# Arabidopsis thaliana RER1 Protein RETICULATA-RELATED 1, chloroplastic

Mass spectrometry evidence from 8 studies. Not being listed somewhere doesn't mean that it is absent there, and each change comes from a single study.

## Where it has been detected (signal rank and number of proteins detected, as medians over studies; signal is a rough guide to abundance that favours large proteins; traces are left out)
root | rank 2700 of 7600 (3 studies, 2600 to 3600)
whole plant | rank 3100 of 8500 (2 studies, 1700 to 4500)
cultured cells | rank 2100 of 3500 (1 study)
cell suspension culture | rank 2600 of 4800 (1 study)
seed | rank 5400 of 7800 (1 study)

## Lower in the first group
nitrogen starvation vs control with nitrogen, in atg5 knockout, in Arabidopsis thaliana plants: 1.6x (n=4)
nitrogen starvation vs control with nitrogen, in atg7 knockout, in Arabidopsis thaliana plants: 1.5x (n=4)